Title: GNS (N-acetylglucosamine-6-sulfatase) in Sus scrofa

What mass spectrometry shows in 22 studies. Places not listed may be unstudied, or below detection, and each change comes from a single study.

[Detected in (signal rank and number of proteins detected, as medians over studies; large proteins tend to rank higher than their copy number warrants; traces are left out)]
- oocytes	#160 of 1700 (1 study)
- pancreatic ductal organoids	#1200 of 8300 (1 study)
- anterior pituitary cells	#1100 of 6400 (1 study)
- kidney	#820 of 3300 (1 study)
- sperm	#710 of 1700 (1 study)
- endometrium	#1300 of 5100 (1 study)
- cerebrospinal fluid	#510 of 740 (1 study)
- IPEC-J2 cells	#910 of 2000 (1 study)
- peripheral blood mononuclear cells	#1200 of 2800 (1 study)
- sperm	#930 of 1500 (2 studies, 830 to 1000)
- IPEC-J2 cells (Sus scrofa with Salmonella enterica)	#1100 of 2100 (1 study)
- liver	#1800 of 5600 (1 study)
- pituitary gland	#1900 of 6400 (1 study)
- fermented sausage (Sus scrofa with Lactococcus lactis)	#1100 of 1900 (1 study)
- jejunum	#1600 of 3500 (1 study)
- airway leukocytes	#1300 of 2400 (1 study)
- lung	#1900 of 4600 (1 study)
- lung	#2000 of 4200 (2 studies, 1600 to 2500)
- lung upper lobe	#1700 of 2900 (1 study)
- lung lower lobe	#1800 of 3200 (1 study)
- pancreas	#3300 of 6500 (2 studies, 2900 to 3600)
- left atrium	#3100 of 5200 (1 study)
- right atrium	#3300 of 5200 (1 study)
- caudate nucleus	#3400 of 5100 (1 study)